Uncharacterized protein (TBL1X), Gallus gallus [A0A1D5PI14]

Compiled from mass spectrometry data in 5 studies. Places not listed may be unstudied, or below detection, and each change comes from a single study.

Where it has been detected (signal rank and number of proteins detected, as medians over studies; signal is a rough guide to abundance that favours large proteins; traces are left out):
chondrogenic micromass culture	#1500 of 5900 (1 study)
bursa of Fabricius (Gallus gallus with Reticuloendotheliosis virus)	#1500 of 5600 (1 study)
midbrain	#1900 of 5800 (1 study)
DT40 cells	#2000 of 5100 (2 studies, 1500 to 2600)

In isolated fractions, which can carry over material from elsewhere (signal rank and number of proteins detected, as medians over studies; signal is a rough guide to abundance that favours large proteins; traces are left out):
DT40 cells, chromatin	#1500 of 5700 (1 study)

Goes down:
day 15 vs day 1 of chondrogenic culture, in chondrogenic micromass cultures from chicken embryonic limb bud chondroprogenitor cells: 2.2x (n=3)